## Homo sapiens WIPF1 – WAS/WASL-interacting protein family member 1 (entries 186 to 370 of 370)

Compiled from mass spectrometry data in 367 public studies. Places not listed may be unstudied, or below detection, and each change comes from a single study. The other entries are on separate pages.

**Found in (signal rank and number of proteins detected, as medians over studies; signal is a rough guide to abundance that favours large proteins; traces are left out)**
* BeWo b30 cells — rank 2700 of 4000 (1 study)
* skull bone marrow — rank 2800 of 4300 (1 study)
* cerebral organoids — rank 3400 of 6100 (1 study)
* liver metastasis — rank 3700 of 7000 (1 study)
* MRC-5 cells — rank 3400 of 5900 (1 study)
* blood outgrowth endothelial cells — rank 4000 of 8300 (1 study)
* MRC-5 cells (Homo sapiens with Simian adenovirus Y25 with Severe acute respiratory syndrome coronavirus 2) — rank 3400 of 5900 (1 study)
* SH-SY5Y cells — rank 4100 of 8600 (8 studies, middle half 3200 to 4900)
* HEK293T cells — rank 4100 of 8500 (6 studies, 1900 to 6700)
* CD4+ CAR-T cells — rank 3200 of 5100 (1 study)
* T2 cells — rank 3100 of 4700 (1 study)
* thoracic aorta — rank 3700 of 6800 (1 study)
* SK-MEL-2 cells — rank 3600 of 6600 (1 study)
* pericytes (Homo sapiens with Severe acute respiratory syndrome coronavirus 2) — rank 3600 of 6500 (1 study)
* right atrium — rank 3300 of 5300 (1 study)
* U-87 MG cells — rank 4000 of 7900 (2 studies, 3500 to 4600)
* jejunal enterocytes — rank 3600 of 6200 (1 study)
* urinary bladder — rank 3100 of 4600 (1 study)
* K029A cells — rank 3700 of 6300 (1 study)
* WM239A cells — rank 3900 of 7200 (1 study)
* left atrium — rank 3400 of 5300 (1 study)
* cardiac endothelial cells — rank 4300 of 8400 (1 study)
* cultured cancer cells — rank 4300 of 8300 (1 study)
* liver sinusoidal endothelial cells — rank 3900 of 6800 (1 study)
* skin — rank 3200 of 4700 (3 studies, 320 to 3300)
* exocrine pancreas — rank 3900 of 6700 (1 study)
* pericytes (Homo sapiens with Human immunodeficiency virus 1 with Severe acute respiratory syndrome coronavirus 2) — rank 3800 of 6500 (1 study)
* LX-2 cells — rank 4100 of 7300 (2 studies, 3500 to 4700)
* bone marrow mesenchymal stem cells — rank 4100 of 7100 (1 study)
* A549 cells — rank 4300 of 7700 (4 studies, 3600 to 4600)
* U2OS cells — rank 4700 of 9300 (2 studies, 4500 to 4900)
* pancreatic stroma — rank 3600 of 5300 (1 study)
* MEL202 R625G-DEG cells — rank 4400 of 7900 (1 study)
* iPSC-derived endothelial cells — rank 4100 of 6700 (1 study)
* HFFF2 cells — rank 4100 of 6700 (1 study)
* aortic endothelial cells — rank 4600 of 8600 (1 study)
* pancreatic neuroendocrine neoplasm — rank 4200 of 7000 (1 study)
* THP-1 macrophages (Homo sapiens with Vaccinia virus) — rank 4300 of 7200 (1 study)
* HEK293 cells — rank 4300 of 7100 (5 studies, 3400 to 6000)
* Ewing sarcoma cells — rank 4400 of 7300 (1 study)
* LPS141 cells — rank 4200 of 6600 (1 study)
* MDA-MB-231 cells — rank 4500 of 7700 (7 studies, 2800 to 5400)
* osteoblasts — rank 4300 of 7100 (1 study)
* iPSC-derived astrocytes (Homo sapiens with JC polyomavirus) — rank 4500 of 7600 (1 study)
* kidney tubular epithelial cells — rank 5000 of 9200 (1 study)
* giant cell tumor of bone cells — rank 4400 of 7000 (1 study)
* MCF7 cells — rank 4400 of 7000 (2 studies, 3600 to 5100)
* MAST109 cells — rank 4900 of 8700 (1 study)
* liver — rank 4600 of 7500 (2 studies, 3800 to 5400)
* breast — rank 4100 of 5900 (1 study)
* 1321N1 cells — rank 5600 of 11000 (1 study)
* brain — rank 4300 of 6300 (1 study)
* SK-MEL-147 cells — rank 5000 of 8000 (1 study)
* kidney — rank 4500 of 6400 (1 study)
* pericytes — rank 4500 of 6500 (1 study)
* Mast97 cells — rank 5200 of 8700 (1 study)
* Merkel cell carcinoma xenograft tumor (Homo sapiens with Mus musculus) — rank 5800 of 11000 (1 study)
* neural stem cells — rank 5200 of 8400 (2 studies, 4200 to 6200)
* LM2 cells — rank 4900 of 7400 (1 study)
* embryoid bodies — rank 5400 of 8900 (1 study)
* PSN1 cells — rank 5500 of 8900 (1 study)
* Huh7 cells — rank 5300 of 8200 (3 studies, 3300 to 6300)
* fibroblasts (Homo sapiens with Murine respirovirus) — rank 5100 of 7300 (1 study)
* foreskin fibroblasts — rank 5700 of 8800 (1 study)
* PANC-1 cells — rank 5800 of 8600 (1 study)
* iPSC-derived cardiomyocytes — rank 7600 of 11000 (1 study)

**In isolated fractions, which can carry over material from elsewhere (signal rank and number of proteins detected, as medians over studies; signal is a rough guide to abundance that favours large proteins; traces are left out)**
* wound fluid, peptide fraction (<30 kDa filtrate) — rank 250 of 840 (1 study)
* blood plasma, depleted of abundant proteins — rank 550 of 3500 (2 studies, 450 to 650)
* HL-60 cells, nucleus — rank 490 of 1900 (1 study)
* neutrophils, cytosol — rank 440 of 1500 (1 study)
* U937 cells, culture medium — rank 620 of 2100 (1 study)
* iPSC-derived cardiac fibroblast matrix, decellularized extracellular matrix — rank 1600 of 5700 (1 study)

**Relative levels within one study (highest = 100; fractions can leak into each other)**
* haematopoietic and lymphoid cancer cell lines 100, skin cancer cell lines 23, autonomic ganglia cancer cell lines 19, kidney cancer cell lines 18, down to esophagus cancer cell lines 7
* MCF7 cells 100, HCC1569 cells 63, SK-BR-3 cells 28, HCC1187 cells 15, down to HCC1954 cells 4
* MDA-MB-157 cells 100, SUM149PT cells 67, HCC1143 cells 57, MCF7 cells 51, down to T47D cells 11
* Kupffer cells 100, liver sinusoidal endothelial cells 12, hepatic stellate cells 3
* U-937 cells 100, OCI-AML5 cells 54, PLB-985 cells 50, RS4;11 cells 43, down to OCI-AML3 cells 18
* SK-MEL-1 cells 100, RPMI-7951 cells 73, SK-MEL-3 cells 63, A375 cells 46, down to SH-4 cells 11
* TALL-104 cells 100, NALL-1 cells 76, CCRF-HSB-2 cells 65, COG-LL-355h cells 62, down to Jurkat cells 26
* SK-N-AS cells 100, CAL-33 cells 92, Jurkat cells 65, HEK293T cells 25
* SK-MEL-2 cells 100, Jurkat cells 95, LPS141 cells 58, SK-MEL-147 cells 36, down to MCF7 cells 14
* NOMO-1 cells 100, MOLM-16 cells 37, K562 cells 12

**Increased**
* chromatin fraction of human BLaER1 cells; 24 h after induction vs uninduced, both DMSO vehicle: 1.7-fold (n=3)
* embryoid bodies differentiated from human HS980 embryonic stem cells vs human HS980 embryonic stem cells; embryoid body differentiation vs undifferentiated stem cells: 3.2-fold (n=3)
* human HEK293 cells; COX6B1 knockout vs wild type: 1.7-fold (n=3)
* human HEK293 cells; ATP5F1B knockout vs wild type: 1.8-fold (n=3)
* human HL-60 cells; ATRA (10 µM, 72 h) vs no ATRA, wild type: 2.1-fold (n=2)
* induced hepatocytes differentiated from human iPSCs in culture vs human induced pluripotent stem cells; induced hepatocytes vs iPSCs, both control: quantified only in iHep control (n=5)
* H9 human embryonic stem cells differentiating into induced neurons by NGN2 induction; day 2 vs day 0 of neuronal differentiation: 2-fold (n=2)
* H9 human embryonic stem cells differentiating into induced neurons by NGN2 induction; day 4 vs day 0 of neuronal differentiation: 2.4-fold (n=2)
* H9 human embryonic stem cells differentiating into induced neurons by NGN2 induction; day 6 vs day 0 of neuronal differentiation: 2.4-fold (n=2)
* H9 human embryonic stem cells differentiating into induced neurons by NGN2 induction; day 8 vs day 0 of neuronal differentiation: 3.5-fold (n=2); this study has 2 more such comparisons
* intestinal biopsies (ileum or colon) from newly diagnosed, treatment-naive patients and healthy controls; Crohn's disease vs healthy control: 3-fold (n=67)
* human iPSC-derived endothelial cells vs human induced pluripotent stem cells; iPSC-derived endothelial cells (day 21) vs undifferentiated iPSCs: quantified only in iEC (n=3)
* human KOLF2.1J iPSCs differentiated into neurons in culture; day 3 of neuronal differentiation vs undifferentiated iPSCs: 2.8-fold (n=5)
* human KOLF2.1J iPSCs differentiated into neurons in culture; day 7 of neuronal differentiation vs undifferentiated iPSCs: 2.1-fold (n=5)
* human KOLF2.1J iPSCs differentiated into neurons in culture; day 10 of neuronal differentiation vs undifferentiated iPSCs: 1.8-fold (n=5)
* formalin-fixed paraffin-embedded liver tissue from patients with hepatocellular carcinoma; lymphocyte-rich hepatocellular carcinoma vs adjacent normal tissue: 3.6-fold (n=13)
* human MDA-MB-231 triple-negative breast cancer cells; radioresistant vs parental (radiosensitive): 6.1-fold (n=3)
* WHO grade I meningioma tumour tissue from patients; formalin-fixed paraffin-embedded vs fresh frozen preservation: 2.4-fold (n=8)
* human SH-SY5Y neuroblastoma cells; FT671 vs DMSO, undifferentiated: 1.6-fold (n=3)
* human SH-SY5Y neuroblastoma cells; retinoic acid then retinoic acid plus TPA in 10% FBS for 6 days vs undifferentiated: 3.4-fold (n=3)
* human SH-SY5Y neuroblastoma cells; retinoic acid then retinoic acid plus TPA in 3% FBS for 6 days vs undifferentiated: 2.7-fold (n=3)
* human thymus tissue; type B3 thymoma vs type A thymoma: quantified only in thymoma B3 (n=5)
* human U1 promonocytic cells latently infected with HIV-1; DON vs untreated: 1.3-fold (n=3)

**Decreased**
* human A375 melanoma cells; riboflavin-deficient vs 1 µM riboflavin medium, 96 h: 1.5-fold (n=5)
* human A375 melanoma cells; riboflavin-deficient vs 1 µM riboflavin medium, 144 h: 2.1-fold (n=5)
* BRAF-inhibitor-resistant human A375R melanoma cells selected with PLX4032 vs human A375 melanoma cells; BRAF-inhibitor-resistant A375R vs parental A375, both DMSO-treated: 1.5-fold (n=4)
* adrenal gland tissue from children; adrenocortical tumour vs normal adrenal tissue: 1.9-fold (n=32)
* primary B cells isolated from human peripheral blood and cultured; EBV infection (2 days) vs uninfected: 1.5-fold (n=3)
* primary B cells isolated from human peripheral blood and cultured; EBV infection (4 days) vs uninfected: 1.8-fold (n=3)
* primary B cells isolated from human peripheral blood and cultured; EBV infection (7 days) vs uninfected: 1.8-fold (n=3)
* primary B cells isolated from human peripheral blood and cultured; EBV infection (14 days) vs uninfected: 2.1-fold (n=3)
* primary B cells isolated from human peripheral blood and cultured; EBV infection (28 days) vs uninfected: 2.1-fold (n=3)
* purified blood neutrophil granulocytes from humans; chronic granulomatous disease vs healthy: 1.6-fold (n=5)
* adipocytes differentiated in culture from stromal vascular fraction cells of human subcutaneous adipose tissue; rosiglitazone vs solvent control: 2.2-fold (n=7)
* human HEK293T cells; MG132 vs DMSO in complete medium: 1.6-fold (n=4)
* human HEK293T cells; MLN4924 vs DMSO in complete medium: 1.6-fold (n=4)
* human HEK293T cells; MG132 vs DMSO in cysteine-free medium: 2.1-fold (n=4)
* human HFF-1 foreskin fibroblasts; HCMV infection (48 h) vs mock, in ZAP knockout cells: 1.9-fold (n=4)
* proliferative early-passage human IMR90 lung fibroblasts; Inflachromene (5 days) vs untreated: 2.3-fold (n=3)
* human induced pluripotent stem cells 201B7 vs human dermal fibroblasts HDF1388 in culture; iPSC 201B7 vs parental dermal fibroblasts: 16-fold (n=3)
* decellularized extracellular matrix deposited by iPSC-derived cardiac fibroblasts; pro-fibrotic conditions (no bFGF, higher seeding density) vs control (bFGF): 1.8-fold (n=3)
* IL-2 expanded human MAIT cells isolated from blood and cultured; stimulation (anti-CD3/CD28, IL-12, IL-18, 18 h) vs IL-2 only: 1.6-fold (n=4)
* human MCF-7 breast cancer cells FACS-sorted from 3D spheroids; co-culture with neural progenitor cells vs spheroids alone: 1.4-fold (n=4)
* human MDA-MB-231 breast cancer cells; palbociclib (7 days) vs DMSO, in serum-containing medium: 1.6-fold (n=2)
* human MDA-MB-231 breast cancer cells; palbociclib (7 days) vs DMSO, serum-free medium for the last 24 h: 1.5-fold (n=3)
* primary human myotubes differentiated in culture from skeletal muscle myoblasts in serum-free medium; IGF1 supplementation vs none, day 5 of differentiation: 2.2-fold (n=4)
* primary human myotubes differentiated in culture from skeletal muscle myoblasts in serum-free medium; IGF1 supplementation vs none, day 7 of differentiation: 1.9-fold (n=4)
* primary human myotubes differentiated in culture from skeletal muscle myoblasts in serum-free medium; IGF1 supplementation vs none, day 9 of differentiation: 2.1-fold (n=4)
* primary human myotubes differentiated in culture from skeletal muscle myoblasts in serum-free medium; IGF1 supplementation vs none, day 10 of differentiation: 2.2-fold (n=4)
* primary human myotubes differentiated in culture from skeletal muscle myoblasts in serum-free medium; day 10 vs day 1 of differentiation, with IGF1: 2.4-fold (n=4)
* human NB1 neuroblastoma cells; ALKAL2 with lorlatinib vs ALKAL2 alone, 24 h: 1.4-fold (n=2)
* human ReNcell neural stem cells differentiated into neurons; day 8 vs day 0 of neuronal induction, 3D culture: 1.7-fold (n=2)
* human ReNcell neural stem cells differentiated into neurons; day 18 vs day 0 of neuronal induction, 3D culture: 2.2-fold (n=2)
* human RPE1 cells arrested in G1 with palbociclib; enlarged cells vs contact-inhibited cells, both in palbociclib for 6 days: 1.6-fold (n=3)
* human SH-SY5Y neuroblastoma cells; differentiation for 10 days vs undifferentiated, wild type: 1.6-fold (n=3)
* formalin-fixed paraffin-embedded soft tissue sarcoma tumours from patients; leiomyosarcoma vs undifferentiated pleomorphic sarcoma: 2.4-fold (n=10)
* formalin-fixed paraffin-embedded soft tissue sarcoma tumours from patients; synovial sarcoma vs undifferentiated pleomorphic sarcoma: 2.3-fold (n=8)
* human SUM159 breast cancer cells; MZ1-resistant vs parental: 1.8-fold (n=4)
* undifferentiated human THP-1 monocytic cells; 20 nm ammonium gold nanoparticles (15 µg/mL, 24 h) vs untreated: 2.3-fold (n=3)
* human THP-1 cells; Semliki Forest virus infection vs mock: 1.5-fold (n=4)
* PMA-differentiated human THP-1 macrophages; MVA infection (12 h) vs mock-infected (12 h): 1.8-fold (n=2)
* PMA-differentiated human THP-1 macrophages; MVA infection with cytosine arabinoside (12 h) vs mock-infected (12 h): 1.7-fold (n=2)
* PMA-differentiated human THP-1 macrophages vs human THP-1 cells; PMA-differentiated M0 macrophages vs undifferentiated THP-1 monocytes: 2.5-fold (n=3)
* human UM-Chor1 chordoma cells expressing Cas9; TBXT-inhibiting DARPin D4 vs control DARPin E3_5, both with non-targeting sgRNA: 1.9-fold (n=3)
* human UM-Chor1 chordoma cells expressing Cas9; TBXT-inhibiting DARPin D4 vs control DARPin E3_5, both with IGFBP3 knockout: 1.6-fold (n=3)

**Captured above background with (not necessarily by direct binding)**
* streptavidin pull-downs of biotinylated proteins from human HEK293 DPP9 knockout Flp-In T-REx cells; HA-miniTurboID-DPP9 S730A pull-down vs cells without bait, both with thapsigargin: quantified only in mTB-DPP9 S730A bait (n=2)
* streptavidin pull-downs from human NB4 promyelocytic leukemia cells differentiated with ATRA for 7 days; BirA-KINDLIN3 vs wild type, both with biotin: quantified only in BirA-KINDLIN3 + biotin (n=3)

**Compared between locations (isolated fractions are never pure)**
* archival FFPE triple-negative breast cancer tissue, laser-microdissected cellular neighborhoods; immune-enriched vs tumor-enriched cellular neighborhood: 2.9-fold higher (n=4)
* Homo sapiens CD4+ T cells; nucleus vs cytosol, resting cells: 4-fold lower (n=3)
* Homo sapiens CD4+ T cells; membrane/organelle fraction vs cytosol, resting cells: 3-fold lower (n=3)
* Homo sapiens; cultured fibroblasts vs cultured keratinocytes: quantified only in fibroblasts (n=5)
* laser-microdissected epithelial cells from human fallopian tube lesions and high-grade serous carcinoma; FOXJ1-positive vs FOXJ1-negative epithelium: 2.1-fold lower (n=25)
* Homo sapiens; HepG2 cells vs PH5CH hepatocytes: quantified only in PH5CH (n=3)
* Homo sapiens; HLE cells vs PH5CH hepatocytes: quantified only in PH5CH (n=3)
* Homo sapiens; low-density vs normal-density neutrophils, both from G-CSF-treated donors: 2.2-fold lower (n=6)
* Homo sapiens; skull vs pelvis: 2-fold higher (n=15)
* Homo sapiens; whole adipose tissue vs stromal vascular fraction: 3-fold lower (n=7)

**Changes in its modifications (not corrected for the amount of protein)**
* S203 phosphorylation (O43516): human BL-2 Burkitt lymphoma cells; 30 min anti-IgM stimulation vs unstimulated, both with DMSO solvent: 1.6-fold lower (n=2)
* S203 phosphorylation (O43516): human cardiac myocytes (HCM) in culture; 10% serum (10 min) vs untreated: 2-fold lower (n=4)
* S203 phosphorylation (O43516): human skin-derived mast cells cultured from skin; SCF (30 min) vs untreated: 1.7-fold lower (n=3)
* S203 phosphorylation (O43516): human skin-derived mast cells cultured from foreskin tissue; SCF (30 min) vs untreated: 1.7-fold lower (n=3)
* S214 phosphorylation (O43516): washed blood platelets from healthy adult volunteers; CRP-XL (10 µg/ml, 5 min) vs resting: 1.5-fold lower (n=5)
* S214 phosphorylation (O43516): human skin-derived mast cells cultured from skin; SCF (30 min) vs untreated: 2.7-fold lower (n=3)
* S214 phosphorylation (O43516): human skin-derived mast cells cultured from foreskin tissue; SCF (30 min) vs untreated: 2.7-fold lower (n=3)
* S234 phosphorylation (O43516): human BL-2 Burkitt lymphoma cells; 30 min anti-IgM stimulation vs unstimulated, both with DMSO solvent: 1.8-fold higher (n=2)
* S234 phosphorylation (O43516): human RC-K8 lymphoma cell clones; ZNF217 knockout vs wild type: 2.9-fold higher (n=4)
* S276 phosphorylation (O43516): human BL-2 Burkitt lymphoma cells; 30 min anti-IgM stimulation vs unstimulated, both with DMSO solvent: 2.2-fold higher (n=2)
* S340 phosphorylation (O43516): washed blood platelets from healthy adult volunteers; CRP-XL (10 µg/ml, 5 min) vs resting: 6.5-fold higher (n=5)
* S340 phosphorylation (O43516): human MM.1S multiple myeloma cells; z-VAD-FMK added to carfilzomib vs carfilzomib alone: 1.8-fold higher (n=3)
* S340 phosphorylation (O43516): human retinal pigment epithelial cells; okadaic acid vs untreated: 1.3-fold higher (n=3)
* S340 phosphorylation (O43516): human RPE1 epithelial cells; DYRK1B-SFB overexpression (doxycycline, 36 h) vs DYRK1B control line: 1.8-fold higher (n=2)
* S340 phosphorylation (O43516): human skin-derived mast cells cultured from skin; SCF (8 min) vs untreated: 1.6-fold higher (n=3)
* S340 phosphorylation (O43516): human skin-derived mast cells cultured from skin; SCF (30 min) vs untreated: 1.7-fold higher (n=3)
* S340 phosphorylation (O43516): human skin-derived mast cells cultured from foreskin tissue; SCF (8 min) vs untreated: 1.6-fold higher (n=3)
* S340 phosphorylation (O43516): human skin-derived mast cells cultured from foreskin tissue; SCF (30 min) vs untreated: 1.7-fold higher (n=3)
* S342 phosphorylation (O43516): human BL-2 Burkitt lymphoma cells; 30 min anti-IgM stimulation vs unstimulated, both with DMSO solvent: 1.8-fold higher (n=2)
* S342 phosphorylation (O43516): human WM239a melanoma cells stably expressing BRAF V600E; trametinib (1 µM, 2 h) vs DMSO: 7.6-fold lower (n=4)
* S386 phosphorylation (O43516): human BL-2 Burkitt lymphoma cells; 30 min anti-IgM stimulation vs unstimulated, both with DMSO solvent: 1.5-fold higher (n=2)
* S409 phosphorylation (O43516): human BL-2 Burkitt lymphoma cells; 30 min anti-IgM stimulation vs unstimulated, both with DMSO solvent: 2.8-fold lower (n=2)
* S409 phosphorylation (O43516): human retinal pigment epithelial cells; okadaic acid vs untreated: 2.4-fold higher (n=3)
* S91 phosphorylation (O43516): human cardiac myocytes (HCM) in culture; 10% serum (10 min) vs untreated: 3.6-fold lower (n=4)
* T398 phosphorylation (O43516): human cardiac myocytes (HCM) in culture; 10% serum (10 min) vs untreated: 3.3-fold lower (n=4)
* T398 phosphorylation (O43516): human pluripotent stem cells differentiating into cerebral organoids; 8 days vs 0 min of differentiation: 1.3-fold higher (n=4)